**Proteome of mouse isolated left ventricular cardiomyocytes one week after sham surgery (rows 1–225 of 1805)**

Left ventricular heart muscle cells were isolated from mice one week after a sham operation. Sham surgery is the control for transverse aortic constriction (TAC): the chest is opened but the aorta is not narrowed, so the heart does not face extra pressure load. The study asks how dysferlin, a calcium-binding membrane repair protein, shapes the transverse-axial tubule network during pressure-overload hypertrophy. Cells were lysed in RIPA buffer, and the lysate was cleared by low-speed centrifugation before analysis.

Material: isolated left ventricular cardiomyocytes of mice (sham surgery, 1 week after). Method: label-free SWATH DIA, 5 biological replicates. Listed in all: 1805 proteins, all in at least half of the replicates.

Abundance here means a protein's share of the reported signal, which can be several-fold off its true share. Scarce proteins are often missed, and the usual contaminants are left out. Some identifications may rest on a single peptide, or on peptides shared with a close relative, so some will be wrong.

1. Atp5f1a, ATP synthase F(1) complex subunit alpha, mitochondrial | 7.5%
2. Atp5f1b, ATP synthase F(1) complex catalytic subunit beta, mitochondrial | 6.1%
3. Slc25a4, ADP/ATP translocase 1 | 3.9%
4. Mdh2, Malate dehydrogenase, mitochondrial | 2.7%
5. Idh2, Isocitrate dehydrogenase [NADP], mitochondrial | 2.3%
6. Got2, Aspartate aminotransferase, mitochondrial | 1.8%
7. Ckm, Creatine kinase M-type | 1.6%
8. Hadha, Trifunctional enzyme subunit alpha, mitochondrial | 1.5%
9. Acaa2, 3-ketoacyl-CoA thiolase, mitochondrial | 1.4%
10. Atp2a2, Sarcoplasmic/endoplasmic reticulum calcium ATPase 2 | 1.4%
11. Aco2, Aconitate hydratase, mitochondrial | 1.3%
12. Etfb, Electron transfer flavoprotein subunit beta | 1.3%
13. Cs, Citrate synthase, mitochondrial | 1.2%
14. Fabp3, Fatty acid-binding protein, heart | 1.1%
15. Myh6, Myosin-6 | 1.1%
16. Acadl, Long-chain-specific acyl-CoA dehydrogenase, mitochondrial | 0.94%
17. Uqcrc1, Cytochrome b-c1 complex subunit 1, mitochondrial | 0.9%
18. Ckmt2, Creatine kinase S-type, mitochondrial | 0.88%
19. Etfa, Electron transfer flavoprotein subunit alpha, mitochondrial | 0.87%
20. Atp5c1, ATP synthase subunit gamma | 0.84%
21. Uqcrc2, Cytochrome b-c1 complex subunit 2, mitochondrial | 0.84%
22. Ndufs1, NADH-ubiquinone oxidoreductase 75 kDa subunit, mitochondrial | 0.82%
23. Acadvl, Very long-chain specific acyl-CoA dehydrogenase, mitochondrial | 0.78%
24. Tnnt2, Tnnt2 protein (Troponin T, cardiac muscle) | 0.76%
25. Atp5po, ATP synthase peripheral stalk subunit OSCP, mitochondrial | 0.76%
26. Myl3, Myosin light chain 3 | 0.75%
27. Hadhb, Trifunctional enzyme subunit beta, mitochondrial | 0.73%
28. Idh3a, Isocitrate dehydrogenase | 0.71%
29. Pdha1, Pyruvate dehydrogenase E1 component subunit alpha, somatic form, mitochondrial | 0.71%
30. Vdac1, Non-selective voltage-gated ion channel VDAC1 | 0.65%
31. Atp5pb, ATP synthase peripheral stalk subunit b, mitochondrial | 0.63%
32. Acadm, Medium-chain specific acyl-CoA dehydrogenase, mitochondrial | 0.62%
33. Hadh, Hydroxyacyl-coenzyme A dehydrogenase, mitochondrial | 0.61%
34. Cyc1, Cytochrome c1, heme protein, mitochondrial | 0.61%
35. Mybpc3, Myosin-binding protein C, cardiac-type | 0.6%
36. Ndufs3, NADH dehydrogenase [ubiquinone] iron-sulfur protein 3, mitochondrial | 0.6%
37. Nnt, NAD(P) transhydrogenase, mitochondrial | 0.58%
38. Got1, Aspartate aminotransferase, cytoplasmic | 0.57%
39. Slc25a3, MCG10343, isoform CRA_b (Phosphate carrier protein, mitochondrial) | 0.56%
40. Decr1, 2,4-dienoyl-CoA reductase [(3E)-enoyl-CoA-producing], mitochondrial | 0.56%
41. Sdha, Succinate dehydrogenase [ubiquinone] flavoprotein subunit, mitochondrial | 0.55%
42. Ndufa10, NADH dehydrogenase [ubiquinone] 1 alpha subcomplex subunit 10, mitochondrial | 0.55%
43. Hspd1, 60 kDa heat shock protein, mitochondrial | 0.53%
44. Acat1, Acetyl-CoA acetyltransferase, mitochondrial | 0.53%
45. Slc25a11, Mitochondrial 2-oxoglutarate/malate carrier protein | 0.52%
46. Acsl1, Long-chain-fatty-acid--CoA ligase 1 | 0.5%
47. Casq2, Calsequestrin-2 | 0.48%
48. Ldhb, L-lactate dehydrogenase B chain | 0.48%
49. Pdhb, Pyruvate dehydrogenase E1 component subunit beta, mitochondrial | 0.48%
50. Actn2, Alpha-actinin-2 | 0.48%
51. Mdh1, Malate dehydrogenase, cytoplasmic | 0.45%
52. Srl, Sarcalumenin | 0.45%
53. Gapdh, Glyceraldehyde-3-phosphate dehydrogenase | 0.45%
54. H4c1, Histone H4 | 0.44%
55. Myl2, Myosin regulatory light chain 2, ventricular/cardiac muscle isoform | 0.43%
56. Etfdh, Electron transfer flavoprotein-ubiquinone oxidoreductase, mitochondrial | 0.42%
57. Actg1, Actin, cytoplasmic 2 | 0.42%
58. Ndufa9, NADH dehydrogenase [ubiquinone] 1 alpha subcomplex subunit 9, mitochondrial | 0.42%
59. Ndufv1, NADH dehydrogenase [ubiquinone] flavoprotein 1, mitochondrial (EC 1.6.99.3) (EC 7.1.1.2) | 0.42%
60. Sucla2, Succinate--CoA ligase [ADP-forming] subunit beta, mitochondrial | 0.41%
61. Cpt1b, Carnitine O-palmitoyltransferase 1, muscle isoform | 0.39%
62. Myom2, Myomesin 2 | 0.38%
63. Fh, Fumarate hydratase, mitochondrial | 0.37%
64. Ogdh, 2-oxoglutarate dehydrogenase complex component E1 | 0.37%
65. Pkm, Pyruvate kinase PKM | 0.36%
66. Ndufs2, NADH dehydrogenase [ubiquinone] iron-sulfur protein 2, mitochondrial | 0.35%
67. Eci1, Enoyl-CoA delta isomerase 1, mitochondrial | 0.34%
68. Cox4i1, Cytochrome c oxidase subunit 4 isoform 1, mitochondrial | 0.34%
69. Dlat, Dihydrolipoyllysine-residue acetyltransferase component of pyruvate dehydrogenase complex, mitochondrial | 0.32%
70. Immt, MICOS complex subunit MIC60 (Mitofilin) | 0.32%
71. Dld, Dihydrolipoyl dehydrogenase, mitochondrial | 0.31%
72. Uqcrfs1, Cytochrome b-c1 complex subunit Rieske, mitochondrial | 0.31%
73. Echs1, Enoyl-CoA hydratase, mitochondrial | 0.3%
74. Dlst, Dihydrolipoyllysine-residue succinyltransferase component of 2-oxoglutarate dehydrogenase complex, mitochondrial | 0.3%
75. Aldoa, Fructose-bisphosphate aldolase A | 0.29%
76. Vdac2, Non-selective voltage-gated ion channel VDAC2 | 0.27%
77. Ech1, Delta(3,5)-Delta(2,4)-dienoyl-CoA isomerase, mitochondrial | 0.27%
78. Hspa8, Heat shock cognate 71 kDa protein | 0.27%
79. Sdhb, Succinate dehydrogenase [ubiquinone] iron-sulfur subunit, mitochondrial | 0.25%
80. Prdx5, Peroxiredoxin (EC 1.11.1.15) | 0.25%
81. Atp1a1, Sodium/potassium-transporting ATPase subunit alpha-1 | 0.24%
82. Hspa9, Stress-70 protein, mitochondrial | 0.24%
83. Cpt2, Carnitine O-palmitoyltransferase 2, mitochondrial | 0.23%
84. Prdx3, Thioredoxin-dependent peroxide reductase, mitochondrial | 0.23%
85. Aldh6a1, Methylmalonate-semialdehyde/malonate-semialdehyde dehydrogenase [acylating], mitochondrial | 0.23%
86. Tpi1, Triosephosphate isomerase | 0.23%
87. Tnni3, Troponin I, cardiac muscle | 0.22%
88. Phb2, Prohibitin-2 | 0.21%
89. Hspe1, 10 kDa heat shock protein, mitochondrial | 0.21%
90. Eno3, Beta-enolase | 0.21%
91. Pygm, Glycogen phosphorylase, muscle form | 0.2%
92. Ndufb5, NADH dehydrogenase [ubiquinone] 1 beta subcomplex subunit 5, mitochondrial | 0.2%
93. Ndufs8, NADH dehydrogenase [ubiquinone] iron-sulfur protein 8, mitochondrial | 0.2%
94. Ak1, Adenylate kinase isoenzyme 1 | 0.2%
95. Hsp90ab1, Heat shock protein HSP 90-beta | 0.2%
96. Pgk1, Phosphoglycerate kinase 1 | 0.2%
97. Ndufa13, NADH dehydrogenase [ubiquinone] 1 alpha subcomplex subunit 13 | 0.19%
98. Ndufv2, NADH dehydrogenase [ubiquinone] flavoprotein 2, mitochondrial | 0.19%
99. Ldha, L-lactate dehydrogenase (EC 1.1.1.27) | 0.19%
100. Cd36, Platelet glycoprotein 4 | 0.19%
101. Crat, Carnitine O-acetyltransferase | 0.19%
102. Aldh2, Aldehyde dehydrogenase, mitochondrial | 0.19%
103. Tufm, Elongation factor Tu, mitochondrial | 0.19%
104. Idh3g, Isocitrate dehydrogenase [NAD] subunit gamma 1, mitochondrial | 0.18%
105. Acads, Short-chain specific acyl-CoA dehydrogenase, mitochondrial | 0.18%
106. Ivd, Isovaleryl-CoA dehydrogenase, mitochondrial | 0.18%
107. Idh3b, Isocitrate dehydrogenase | 0.17%
108. Sod2, Superoxide dismutase [Mn], mitochondrial | 0.17%
109. Acss1, Acetyl-coenzyme A synthetase 2-like, mitochondrial | 0.17%
110. Ndufa6, NADH dehydrogenase [ubiquinone] 1 alpha subcomplex subunit 6 | 0.17%
111. Phb1, Prohibitin 1 | 0.17%
112. Acot2, Acyl-coenzyme A thioesterase 2, mitochondrial | 0.17%
113. Pygb, Glycogen phosphorylase, brain form | 0.17%
114. Mtco2, Cytochrome c oxidase subunit 2 | 0.17%
115. Myom1, Myomesin-1 | 0.17%
116. Vim, Vimentin | 0.16%
117. Ndufb10, NADH dehydrogenase [ubiquinone] 1 beta subcomplex subunit 10 | 0.16%
118. Slc25a12, Electrogenic aspartate/glutamate antiporter SLC25A12, mitochondrial | 0.16%
119. Gm20390, Nucleoside diphosphate kinase (EC 2.7.4.6) | 0.15%
120. Oxct1, Succinyl-CoA:3-ketoacid coenzyme A transferase 1, mitochondrial | 0.15%
121. Anxa6, Annexin | 0.14%
122. Hsd17b10, 3-hydroxyacyl-CoA dehydrogenase type-2 | 0.14%
123. Gm11273, Cytochrome c oxidase subunit 5B, mitochondrial (Cytochrome c oxidase, subunit Vb) (MCG17741, isoform CRA_d) (MCG23026) (Predicted gene 11273) | 0.14%
124. Pgam2, Phosphoglycerate mutase 2 | 0.14%
125. Slc25a5, ADP/ATP translocase 2 | 0.14%
126. Samm50, Sorting and assembly machinery component 50 homolog | 0.14%
127. Atp5j2, ATP synthase, H+-transporting, mitochondrial F0 complex, subunit F2 | 0.13%
128. Mgst3, Glutathione S-transferase 3, mitochondrial | 0.13%
129. Slc25a13, Electrogenic aspartate/glutamate antiporter SLC25A13, mitochondrial | 0.13%
130. Fabp4, Fatty acid-binding protein, adipocyte | 0.13%
131. Eef2, Elongation factor 2 | 0.13%
132. Pgm1, Phosphoglucomutase-1 | 0.13%
133. Nipsnap2, Glioblastoma amplified sequence (Protein NipSnap homolog 2) | 0.13%
134. Vdac3, Voltage-dependent anion-selective channel protein 3 | 0.13%
135. Cox6b1, Cytochrome c oxidase subunit 6B1 | 0.13%
136. Pfkm, ATP-dependent 6-phosphofructokinase, muscle type | 0.13%
137. Ndufs5, NADH dehydrogenase [ubiquinone] iron-sulfur protein 5 | 0.12%
138. Des, Desmin | 0.12%
139. Ndufs4, NADH dehydrogenase [ubiquinone] iron-sulfur protein 4, mitochondrial | 0.12%
140. Mtco1, Cytochrome c oxidase subunit 1 | 0.12%
141. Ndufb4, NADH dehydrogenase [ubiquinone] 1 beta subcomplex subunit 4 | 0.12%
142. Hspa5, Endoplasmic reticulum chaperone BiP | 0.11%
143. Cryab, Alpha-crystallin B chain | 0.11%
144. Atp5me, ATP synthase F(0) complex subunit e, mitochondrial | 0.11%
145. Sdhc, Succinate dehydrogenase cytochrome b560 subunit, mitochondrial | 0.11%
146. Atp5pd, ATP synthase peripheral stalk subunit d, mitochondrial | 0.11%
147. Akr1b1, Aldo-keto reductase family 1 member B1 | 0.11%
148. Ndufa8, NADH dehydrogenase [ubiquinone] 1 alpha subcomplex subunit 8 | 0.11%
149. Anxa5, Annexin A5 | 0.11%
150. Ndrg2, Protein NDRG2 | 0.11%
151. Prdx6, Peroxiredoxin-6 | 0.1%
152. Uqcrq, Cytochrome b-c1 complex subunit 8 | 0.1%
153. Hibch, 3-hydroxyisobutyryl-CoA hydrolase, mitochondrial | 0.1%
154. Aifm1, Apoptosis-inducing factor 1, mitochondrial | 0.099%
155. Cox7a1, Cytochrome c oxidase subunit 7A1, mitochondrial (Cytochrome c oxidase, subunit VIIa 1, isoform CRA_a) | 0.097%
156. Acot13, Acyl-coenzyme A thioesterase 13 | 0.096%
157. Acad12, Acyl-Coenzyme A dehydrogenase family, member 12 (MCG142036) | 0.091%
158. Chchd3, MICOS complex subunit Mic19 | 0.091%
159. Mtnd1, NADH-ubiquinone oxidoreductase chain 1 | 0.09%
160. Myoz2, Myozenin-2 | 0.09%
161. Ttn, Titin | 0.088%
162. Eef1a2, Elongation factor 1-alpha 2 | 0.088%
163. Ndufb7, NADH dehydrogenase [ubiquinone] 1 beta subcomplex subunit 7 | 0.087%
164. Cavin1, Caveolae-associated protein 1 | 0.084%
165. Ndufb6, NADH dehydrogenase [ubiquinone] 1 beta subcomplex subunit 6 | 0.083%
166. Vcl, Vinculin | 0.082%
167. Gatd3, Glutamine amidotransferase-like class 1 domain-containing protein 3, mitochondrial | 0.082%
168. Hk1, Hexokinase 1, isoform CRA_f (Hexokinase-1) | 0.082%
169. Ndufa12, NADH dehydrogenase [ubiquinone] 1 alpha subcomplex subunit 12 | 0.081%
170. Ndufb9, NADH dehydrogenase [ubiquinone] 1 beta subcomplex subunit 9 | 0.08%
171. Bcat2, Branched-chain-amino-acid aminotransferase, mitochondrial | 0.08%
172. Ndufa11, MCG5603 (NADH dehydrogenase [ubiquinone] 1 alpha subcomplex subunit 11) | 0.08%
173. Tgm2, Protein-glutamine gamma-glutamyltransferase 2 | 0.079%
174. Mccc1, Methylcrotonoyl-CoA carboxylase subunit alpha, mitochondrial | 0.078%
175. Ndufc2, NADH dehydrogenase [ubiquinone] 1 subunit C2 | 0.078%
176. Trim72, Tripartite motif-containing protein 72 | 0.075%
177. Ndufs7, NADH dehydrogenase [ubiquinone] iron-sulfur protein 7, mitochondrial | 0.075%
178. Prdx2, Peroxiredoxin-2 | 0.075%
179. Mtfp1, Mitochondrial fission process protein 1 | 0.074%
180. Ppia, Peptidyl-prolyl cis-trans isomerase A | 0.073%
181. Ogdhl, Ogdhl protein (Oxoglutarate dehydrogenase-like) | 0.072%
182. Ryr2, Ryanodine receptor 2 | 0.072%
183. Gpi, Glucose-6-phosphate isomerase | 0.071%
184. Ldb3, LIM domain-binding protein 3 | 0.071%
185. Ehd2, EH domain-containing protein 2 | 0.07%
186. Csrp3, Cysteine and glycine-rich protein 3 | 0.07%
187. Pcca, Propionyl-CoA carboxylase alpha chain, mitochondrial | 0.069%
188. Mt-Cyb, Cytochrome b | 0.069%
189. Lrpprc, Leucine-rich PPR motif-containing protein, mitochondrial | 0.069%
190. Col6a1, Collagen alpha-1(VI) chain | 0.066%
191. Prdx1, Peroxiredoxin-1 | 0.065%
192. Anxa2, Annexin A2 | 0.065%
193. Nid1, Nidogen-1 | 0.065%
194. Suclg1, Succinate--CoA ligase [ADP/GDP-forming] subunit alpha, mitochondrial | 0.064%
195. Mtx2, Metaxin-2 | 0.064%
196. Oat, Ornithine aminotransferase, mitochondrial | 0.064%
197. Glud1, Glutamate dehydrogenase 1, mitochondrial | 0.063%
198. H1-5, Histone H1.5 | 0.062%
199. Pebp1, Phosphatidylethanolamine-binding protein 1 | 0.062%
200. Vcp, Transitional endoplasmic reticulum ATPase | 0.062%
201. Cse1l, Exportin-2 | 0.061%
202. Selenbp1, Methanethiol oxidase | 0.061%
203. Cycs, Cytochrome c, somatic | 0.06%
204. Mccc2, Methylcrotonoyl-CoA carboxylase beta chain, mitochondrial | 0.06%
205. Dhrs4, Dehydrogenase/reductase SDR family member 4 | 0.059%
206. Dbt, Lipoamide acyltransferase component of branched-chain alpha-keto acid dehydrogenase complex, mitochondrial | 0.059%
207. Rps3, Small ribosomal subunit protein uS3 | 0.058%
208. Coq10a, Coenzyme Q10A | 0.058%
209. Cav1, Caveolin-1 | 0.058%
210. Nebl, Nebulette | 0.057%
211. Hspb1, Heat shock protein beta-1 | 0.057%
212. Hhatl, Protein-cysteine N-palmitoyltransferase HHAT-like protein | 0.057%
213. Sod1, Superoxide dismutase [Cu-Zn] | 0.057%
214. Ndufs6, NADH dehydrogenase [ubiquinone] iron-sulfur protein 6, mitochondrial | 0.057%
215. Hsdl2, Hydroxysteroid dehydrogenase-like protein 2 | 0.057%
216. Gstm1, Glutathione S-transferase Mu 1 | 0.057%
217. Ndufb8, NADH dehydrogenase [ubiquinone] 1 beta subcomplex subunit 8, mitochondrial | 0.056%
218. Rps27a, Ubiquitin-ribosomal protein eS31 fusion protein | 0.056%
219. Pdk2, [Pyruvate dehydrogenase (acetyl-transferring)] kinase isozyme 2, mitochondrial | 0.056%
220. Coq8a, Atypical kinase COQ8A, mitochondrial | 0.056%
221. Lamc1, Laminin subunit gamma-1 | 0.055%
222. Pdia3, Protein disulfide-isomerase A3 | 0.055%
223. Cltc, Clathrin heavy chain | 0.055%
224. Rack1, Small ribosomal subunit protein RACK1 | 0.055%
225. Ehd4, EH domain-containing protein 4 | 0.055%

Mitochondrial energy metabolism dominates the top of the list: ATP synthase subunits, the ADP/ATP translocase, citric acid cycle enzymes and fatty acid beta-oxidation enzymes such as Hadha, Acaa2 and Acadl. This fits the heavy reliance of adult cardiomyocytes on oxidative fatty acid metabolism. Cardiac-specific proteins such as creatine kinase M, SERCA2 (Atp2a2), heart fatty acid-binding protein, Myh6 and cardiac troponin T are also prominent, but insoluble myofilament material may be partly lost in the low-speed spin, so sarcomeric proteins may rank lower than in whole tissue.